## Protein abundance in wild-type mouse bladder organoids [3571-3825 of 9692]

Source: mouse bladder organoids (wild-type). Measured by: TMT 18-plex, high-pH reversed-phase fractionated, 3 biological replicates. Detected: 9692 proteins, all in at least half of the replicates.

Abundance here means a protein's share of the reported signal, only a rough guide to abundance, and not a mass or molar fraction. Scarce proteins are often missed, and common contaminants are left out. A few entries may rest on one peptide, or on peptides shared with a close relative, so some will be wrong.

| rank | gene | description | share (ppm) |
| --- | --- | --- | --- |
| 3571 | Tsc1 | Hamartin | 43 |
| 3572 | Fzd6 | Frizzled-6 | 43 |
| 3573 | Plscr3 | Phospholipid scramblase 3 | 43 |
| 3574 | Gtf3c5 | General transcription factor 3C polypeptide 5 | 43 |
| 3575 | Pih1d1 | PIH1 domain-containing protein 1 | 43 |
| 3576 | Atr | Non-specific serine/threonine protein kinase | 43 |
| 3577 | Q91WE4 | UPF0729 protein C18orf32 homolog | 43 |
| 3578 | Ajuba | LIM domain-containing protein ajuba | 43 |
| 3579 | Fam3d | Protein FAM3D | 43 |
| 3580 | Cyp2j6 | Cytochrome P450 2J6 | 43 |
| 3581 | 9530068E07Rik | RIKEN cDNA 9530068E07 gene | 43 |
| 3582 | Ndc1 | Nucleoporin NDC1 | 43 |
| 3583 | Micu2 | Calcium uptake protein 2, mitochondrial | 43 |
| 3584 | Dtx3l | E3 ubiquitin-protein ligase DTX3L | 43 |
| 3585 | Tns3 | Tensin-3 | 43 |
| 3586 | Gbe1 | 1,4-alpha-glucan-branching enzyme | 43 |
| 3587 | Rpa2 | Replication protein A 32 kDa subunit | 42 |
| 3588 | Prp4k | Serine/threonine-protein kinase PRP4 homolog | 42 |
| 3589 | Kif16b | Kinesin-like protein KIF16B | 42 |
| 3590 | Mical3 | F-actin monooxygenase | 42 |
| 3591 | Chid1 | Chitinase domain-containing protein 1 | 42 |
| 3592 | Scaper | S phase cyclin A-associated protein in the ER | 42 |
| 3593 | Ggh | Gamma-glutamyl hydrolase | 42 |
| 3594 | Car12 | Carbonic anhydrase | 42 |
| 3595 | Coa3 | Cytochrome c oxidase assembly factor 3 homolog, mitochondrial | 42 |
| 3596 | Atp2c1 | Calcium-transporting ATPase | 42 |
| 3597 | Evi5 | Ecotropic viral integration site 5 protein | 42 |
| 3598 | Noa1 | Nitric oxide-associated protein 1 | 42 |
| 3599 | Arhgef4 | Rho guanine nucleotide exchange factor 4 | 42 |
| 3600 | Afg1l | AFG1-like ATPase | 42 |
| 3601 | Rnf114 | E3 ubiquitin-protein ligase RNF114 | 42 |
| 3602 | Nsd3 | Histone-lysine N-methyltransferase NSD3 | 42 |
| 3603 | Tiam1 | Rho guanine nucleotide exchange factor TIAM1 | 42 |
| 3604 | Taf2 | Transcription initiation factor TFIID 150 kDa subunit | 42 |
| 3605 | Ift140 | Intraflagellar transport protein 140 homolog | 42 |
| 3606 | Tradd | Tumor necrosis factor receptor type 1-associated DEATH domain protein | 42 |
| 3607 | Rwdd1 | RWD domain-containing protein 1 | 42 |
| 3608 | R3hcc1 | R3H and coiled-coil domain-containing protein 1 | 42 |
| 3609 | Prcc | Papillary Renal Cell carcinoma (Translocation-associated) | 42 |
| 3610 | Tbc1d10b | TBC1 domain family member 10B | 42 |
| 3611 | Kif20b | Kinesin-like protein KIF20B | 42 |
| 3612 | Cdc40 | Pre-mRNA-processing factor 17 | 42 |
| 3613 | Abca3 | Phospholipid-transporting ATPase ABCA3 | 42 |
| 3614 | Hdac6 | Protein deacetylase HDAC6 | 42 |
| 3615 | Pom121 | Nuclear envelope pore membrane protein POM 121 | 42 |
| 3616 | Atg3 | Ubiquitin-like-conjugating enzyme ATG3 | 42 |
| 3617 | Pold3 | DNA polymerase delta subunit 3 | 42 |
| 3618 | Cyp2s1 | Cytochrome P450 2S1 | 42 |
| 3619 | Dmxl1 | DmX-like protein 1 | 42 |
| 3620 | Gabarapl2 | Gamma-aminobutyric acid receptor-associated protein-like 2 | 42 |
| 3621 | Limd1 | LIM domain-containing protein 1 | 42 |
| 3622 | Map2k7 | Dual specificity mitogen-activated protein kinase kinase 7 | 42 |
| 3623 | Bles03 | UPF0696 protein C11orf68 homolog | 42 |
| 3624 | Slc25a13 | Electrogenic aspartate/glutamate antiporter SLC25A13, mitochondrial | 42 |
| 3625 | Nf1 | Neurofibromin | 42 |
| 3626 | Nenf | Neudesin | 42 |
| 3627 | Ebna1bp2 | Probable rRNA-processing protein EBP2 | 41 |
| 3628 | Ndufa7 | NADH dehydrogenase [ubiquinone] 1 alpha subcomplex subunit 7 | 41 |
| 3629 | Polr2l | DNA-directed RNA polymerases I, II, and III subunit RPABC5 | 41 |
| 3630 | Sult2b1 | Sulfotransferase 2B1 | 41 |
| 3631 | Pbk | Lymphokine-activated killer T-cell-originated protein kinase | 41 |
| 3632 | Rptn | Repetin | 41 |
| 3633 | Atg5 | Autophagy protein 5 | 41 |
| 3634 | Hirip3 | HIRA-interacting protein 3 | 41 |
| 3635 | Vps4a | Vacuolar protein sorting-associated protein 4A | 41 |
| 3636 | Nedd4l | E3 ubiquitin-protein ligase | 41 |
| 3637 | Pelp1 | Proline-, glutamic acid- and leucine-rich protein 1 | 41 |
| 3638 | Pin1 | Peptidyl-prolyl cis-trans isomerase NIMA-interacting 1 | 41 |
| 3639 | Mcl1 | Induced myeloid leukemia cell differentiation protein Mcl-1 homolog | 41 |
| 3640 | Fars2 | Phenylalanine--tRNA ligase, mitochondrial | 41 |
| 3641 | Dennd6a | Protein DENND6A | 41 |
| 3642 | Fbxo3 | F-box only protein 3 | 41 |
| 3643 | Ncbp3 | Nuclear cap-binding protein subunit 3 | 41 |
| 3644 | Scfd2 | Sec1 family domain-containing protein 2 | 41 |
| 3645 | Taf5 | Transcription initiation factor TFIID subunit 5 | 41 |
| 3646 | Mettl2 | tRNA N(3)-cytidine methyltransferase METTL2 | 41 |
| 3647 | Ptbp3 | Polypyrimidine tract-binding protein 3 | 41 |
| 3648 | Sema4b | Semaphorin-4B | 41 |
| 3649 | Dhx8 | ATP-dependent RNA helicase DHX8 | 41 |
| 3650 | Tomm5 | Mitochondrial import receptor subunit TOM5 homolog | 41 |
| 3651 | Srfbp1 | Serum response factor-binding protein 1 | 41 |
| 3652 | Rabl6 | Rab-like protein 6 | 41 |
| 3653 | Ptpn9 | Tyrosine-protein phosphatase non-receptor type 9 | 41 |
| 3654 | Uvrag | UV radiation resistance-associated protein | 41 |
| 3655 | Pex1 | Peroxisomal ATPase PEX1 | 41 |
| 3656 | Jak1 | Tyrosine-protein kinase | 41 |
| 3657 | Vti1b | Vesicle transport through interaction with t-SNAREs 1B homolog | 41 |
| 3658 | Npc1 | NPC intracellular cholesterol transporter 1 | 41 |
| 3659 | Atf7ip | Activating transcription factor 7-interacting protein 1 | 41 |
| 3660 | Ccdc12 | Coiled-coil domain-containing protein 12 | 41 |
| 3661 | Nab1 | NGFI-A-binding protein 1 | 41 |
| 3662 | Dvl2 | Segment polarity protein dishevelled homolog DVL-2 | 41 |
| 3663 | Vars2 | Valine--tRNA ligase, mitochondrial | 41 |
| 3664 | Mtmr2 | Phosphatidylinositol-3,5-bisphosphate 3-phosphatase | 41 |
| 3665 | Lancl1 | Glutathione S-transferase LANCL1 | 41 |
| 3666 | Exosc6 | Exosome complex component MTR3 | 41 |
| 3667 | Ints8 | Integrator complex subunit 8 | 41 |
| 3668 | Tapbp | Tapasin | 41 |
| 3669 | Polr1e | DNA-directed RNA polymerase I subunit RPA49 | 41 |
| 3670 | Ap4e1 | AP-4 complex subunit epsilon-1 | 41 |
| 3671 | Septin10 | Septin-10 | 41 |
| 3672 | Strn4 | Striatin-4 | 41 |
| 3673 | Irs1 | Insulin receptor substrate 1 | 41 |
| 3674 | Lemd2 | LEM domain-containing protein 2 | 41 |
| 3675 | Plod3 | Multifunctional procollagen lysine hydroxylase and glycosyltransferase LH3 | 41 |
| 3676 | Fgfr1op2 | FGFR1 oncogene partner 2 homolog | 41 |
| 3677 | Mid1 | E3 ubiquitin-protein ligase Midline-1 | 41 |
| 3678 | Timeless | Protein timeless homolog | 41 |
| 3679 | Raf1 | RAF proto-oncogene serine/threonine-protein kinase | 41 |
| 3680 | Snx7 | Sorting nexin-7 | 41 |
| 3681 | Maea | E3 ubiquitin-protein transferase MAEA | 41 |
| 3682 | Klc2 | Kinesin light chain | 41 |
| 3683 | Sp1 | Transcription factor Sp1 | 41 |
| 3684 | Med17 | Mediator of RNA polymerase II transcription subunit 17 | 41 |
| 3685 | Dhps | Deoxyhypusine synthase | 41 |
| 3686 | Aim2 | Interferon-inducible protein AIM2 | 40 |
| 3687 | Tomm7 | Mitochondrial import receptor subunit TOM7 homolog | 40 |
| 3688 | Erg28 | Ergosterol biosynthetic protein 28 homolog | 40 |
| 3689 | Aldh1l2 | Mitochondrial 10-formyltetrahydrofolate dehydrogenase | 40 |
| 3690 | Polrmt | DNA-directed RNA polymerase, mitochondrial | 40 |
| 3691 | Nek9 | Serine/threonine-protein kinase Nek9 | 40 |
| 3692 | Naxe | NAD(P)H-hydrate epimerase | 40 |
| 3693 | Fis1 | Mitochondrial fission 1 protein | 40 |
| 3694 | Lztfl1 | Leucine zipper transcription factor-like protein 1 | 40 |
| 3695 | Chlsn | Cholesin | 40 |
| 3696 | Morf4l1 | Mortality factor 4-like protein 1 | 40 |
| 3697 | Ccdc88a | Girdin | 40 |
| 3698 | Gpd1l | Glycerol-3-phosphate dehydrogenase 1-like protein | 40 |
| 3699 | Bcl2l14 | Apoptosis facilitator Bcl-2-like protein 14 | 40 |
| 3700 | Mrpl38 | Large ribosomal subunit protein mL38 | 40 |
| 3701 | Tom1 | Target of Myb1 membrane trafficking protein | 40 |
| 3702 | Taf10 | Transcription initiation factor TFIID subunit 10 | 40 |
| 3703 | Eogt | EGF domain-specific O-linked N-acetylglucosamine transferase | 40 |
| 3704 | Atp5mc1 | ATP synthase F(0) complex subunit C1, mitochondrial | 40 |
| 3705 | Mov10 | Putative helicase MOV-10 | 40 |
| 3706 | Egln1 | Egl nine homolog 1 | 40 |
| 3707 | Itga5 | Integrin alpha-5 | 40 |
| 3708 | Cog8 | Conserved oligomeric Golgi complex subunit 8 | 40 |
| 3709 | Sil1 | Nucleotide exchange factor SIL1 | 40 |
| 3710 | Spg11 | Spatacsin | 40 |
| 3711 | Ggps1 | Geranylgeranyl pyrophosphate synthase | 40 |
| 3712 | Scamp4 | Secretory carrier-associated membrane protein 4 | 40 |
| 3713 | Myl12b | Myosin regulatory light chain 12B | 40 |
| 3714 | Ano6 | Anoctamin-6 | 40 |
| 3715 | Get4 | Golgi to ER traffic protein 4 homolog | 40 |
| 3716 | Znf512 | Zinc finger protein 512 | 40 |
| 3717 | P33monox | Putative monooxygenase p33MONOX | 40 |
| 3718 | Tacc3 | Transforming acidic coiled-coil-containing protein 3 | 40 |
| 3719 | Cox7b | Cytochrome c oxidase subunit 7B, mitochondrial | 40 |
| 3720 | Atpaf1 | ATP synthase mitochondrial F1 complex assembly factor 1 | 40 |
| 3721 | Grip2 | Glutamate receptor-interacting protein 2 | 40 |
| 3722 | Ubap1 | Ubiquitin-associated protein 1 | 40 |
| 3723 | Tomm20 | Mitochondrial import receptor subunit TOM20 homolog | 40 |
| 3724 | Pan2 | PAN2-PAN3 deadenylation complex catalytic subunit Pan2 | 40 |
| 3725 | Utp4 | U3 small nucleolar RNA-associated protein 4 homolog | 40 |
| 3726 | Xiap | E3 ubiquitin-protein ligase XIAP | 40 |
| 3727 | Ndufb9 | NADH dehydrogenase [ubiquinone] 1 beta subcomplex subunit 9 | 40 |
| 3728 | Nid2 | Nidogen-2 | 39 |
| 3729 | Cyth2 | Cytohesin-2 | 39 |
| 3730 | Bnc1 | Zinc finger protein basonuclin-1 | 39 |
| 3731 | Mrrf | Ribosome-recycling factor, mitochondrial | 39 |
| 3732 | Jag1 | Protein jagged-1 | 39 |
| 3733 | Timm8b | Mitochondrial import inner membrane translocase subunit Tim8 B | 39 |
| 3734 | Becn1 | Beclin-1 | 39 |
| 3735 | Tenm4 | Teneurin-4 | 39 |
| 3736 | Tex264 | Testis-expressed protein 264 homolog | 39 |
| 3737 | Ctps2 | CTP synthase 2 | 39 |
| 3738 | Prdm2 | PR domain-containing 2, with ZNF domain | 39 |
| 3739 | Tmco1 | Calcium load-activated calcium channel | 39 |
| 3740 | Q8C5K5 | Uncharacterized protein CXorf38 homolog | 39 |
| 3741 | Rbm15b | Putative RNA-binding protein 15B | 39 |
| 3742 | Man1b1 | Endoplasmic reticulum mannosyl-oligosaccharide 1,2-alpha-mannosidase | 39 |
| 3743 | Zcchc8 | Zinc finger CCHC domain-containing protein 8 | 39 |
| 3744 | Qki | KH domain-containing RNA-binding protein QKI | 39 |
| 3745 | Thoc3 | THO complex subunit 3 | 39 |
| 3746 | Dtd2 | D-aminoacyl-tRNA deacylase 2 | 39 |
| 3747 | Camk2g | Calcium/calmodulin-dependent protein kinase type II subunit gamma | 39 |
| 3748 | S100a9 | Protein S100-A9 | 39 |
| 3749 | Zc3h13 | Zinc finger CCCH domain-containing protein 13 | 39 |
| 3750 | Spg7 | Paraplegin | 39 |
| 3751 | Apbb2 | Amyloid-beta A4 precursor protein-binding family B member 2 | 39 |
| 3752 | Tma7 | Translation machinery-associated protein 7 | 39 |
| 3753 | Abcb8 | Mitochondrial potassium channel ATP-binding subunit | 39 |
| 3754 | Pmvk | Phosphomevalonate kinase | 39 |
| 3755 | Gk | Glycerol kinase | 39 |
| 3756 | Hsd17b7 | 3-keto-steroid reductase/17-beta-hydroxysteroid dehydrogenase 7 | 39 |
| 3757 | Ncapg2 | Condensin-2 complex subunit G2 | 39 |
| 3758 | Eif4enif1 | Eukaryotic translation initiation factor 4E transporter | 39 |
| 3759 | Brpf1 | Peregrin | 39 |
| 3760 | Prr12 | Proline-rich protein 12 | 39 |
| 3761 | Nop53 | Ribosome biogenesis protein NOP53 | 39 |
| 3762 | Ecm1 | Extracellular matrix protein 1 | 39 |
| 3763 | Afap1 | Actin filament-associated protein 1 | 39 |
| 3764 | Ndufaf7 | Protein arginine methyltransferase NDUFAF7, mitochondrial | 39 |
| 3765 | Ror2 | Tyrosine-protein kinase transmembrane receptor ROR2 | 39 |
| 3766 | Ctbp1 | C-terminal-binding protein 1 | 39 |
| 3767 | Dym | Dymeclin | 39 |
| 3768 | Cpne8 | Copine-8 | 39 |
| 3769 | Slu7 | Pre-mRNA-splicing factor SLU7 | 39 |
| 3770 | Cactin | Splicing factor Cactin | 39 |
| 3771 | Cetn3 | Centrin-3 | 39 |
| 3772 | Uprt | Uracil phosphoribosyltransferase homolog | 39 |
| 3773 | Dhx32 | Putative pre-mRNA-splicing factor ATP-dependent RNA helicase DHX32 | 39 |
| 3774 | Glce | D-glucuronyl C5-epimerase | 39 |
| 3775 | Glrx5 | Glutaredoxin-related protein 5, mitochondrial | 39 |
| 3776 | Stx7 | Syntaxin-7 | 39 |
| 3777 | Dbr1 | Lariat debranching enzyme | 39 |
| 3778 | Dcaf7 | DDB1- and CUL4-associated factor 7 | 39 |
| 3779 | Commd1 | COMM domain-containing protein 1 | 39 |
| 3780 | Pten | Phosphatidylinositol 3,4,5-trisphosphate 3-phosphatase and dual-specificity protein phosphatase PTEN | 39 |
| 3781 | Rreb1 | Ras-responsive element-binding protein 1 | 39 |
| 3782 | Lpcat4 | Lysophospholipid acyltransferase LPCAT4 | 39 |
| 3783 | Zwilch | Protein zwilch homolog | 39 |
| 3784 | Bcar3 | Breast cancer anti-estrogen resistance protein 3 homolog | 38 |
| 3785 | Dpp9 | Dipeptidyl peptidase 9 | 38 |
| 3786 | Slirp | SRA stem-loop-interacting RNA-binding protein, mitochondrial | 38 |
| 3787 | Riok2 | Serine/threonine-protein kinase RIO2 | 38 |
| 3788 | Arhgap32 | Rho GTPase-activating protein 32 | 38 |
| 3789 | Chtop | Chromatin target of PRMT1 protein | 38 |
| 3790 | Wdr47 | WD repeat-containing protein 47 | 38 |
| 3791 | Commd8 | COMM domain-containing protein 8 | 38 |
| 3792 | Rbbp9 | Serine hydrolase RBBP9 | 38 |
| 3793 | Zscan21 | Zinc finger and SCAN domain-containing protein 21 | 38 |
| 3794 | Cops7a | COP9 signalosome complex subunit 7a | 38 |
| 3795 | Senp3 | Sentrin-specific protease 3 | 38 |
| 3796 | Akr1e2 | 1,5-anhydro-D-fructose reductase | 38 |
| 3797 | Cbl | E3 ubiquitin-protein ligase CBL | 38 |
| 3798 | Smg7 | Nonsense-mediated mRNA decay factor SMG7 | 38 |
| 3799 | Mbnl1 | Muscleblind-like protein 1 | 38 |
| 3800 | Nectin4 | Nectin-4 | 38 |
| 3801 | Lrp6 | Low-density lipoprotein receptor-related protein | 38 |
| 3802 | Mpi | Mannose-6-phosphate isomerase | 38 |
| 3803 | Akap10 | A-kinase anchor protein 10, mitochondrial | 38 |
| 3804 | Qtrt2 | Queuine tRNA-ribosyltransferase accessory subunit 2 | 38 |
| 3805 | Ncdn | Neurochondrin | 38 |
| 3806 | Sh3bp2 | SH3 domain-binding protein 2 | 38 |
| 3807 | Nccrp1 | F-box only protein 50 | 38 |
| 3808 | Gabpb2 | GA-binding protein subunit beta-2 | 38 |
| 3809 | Zng1 | Zinc-regulated GTPase metalloprotein activator 1 | 38 |
| 3810 | L1cam | Neural cell adhesion molecule L1 | 38 |
| 3811 | Mccc1 | Methylcrotonoyl-CoA carboxylase subunit alpha, mitochondrial | 38 |
| 3812 | Bid | BH3-interacting domain death agonist | 38 |
| 3813 | Sc5d | Lathosterol oxidase | 38 |
| 3814 | Wbp4 | WW domain-binding protein 4 | 38 |
| 3815 | Sorcs2 | VPS10 domain-containing receptor SorCS2 | 38 |
| 3816 | Tram1 | Translocating chain-associated membrane protein 1 | 38 |
| 3817 | Rin2 | Ras and Rab interactor 2 | 38 |
| 3818 | Trmt11 | tRNA (guanine(10)-N2)-methyltransferase homolog | 38 |
| 3819 | Ints14 | Integrator complex subunit 14 | 38 |
| 3820 | Gpnmb | Transmembrane glycoprotein NMB | 38 |
| 3821 | Nup37 | Nucleoporin Nup37 | 38 |
| 3822 | Commd2 | COMM domain-containing protein 2 | 38 |
| 3823 | Dvl3 | Segment polarity protein dishevelled homolog DVL-3 | 38 |
| 3824 | Rab5b | Ras-related protein Rab-5B | 38 |
| 3825 | Rexo2 | Oligoribonuclease, mitochondrial | 38 |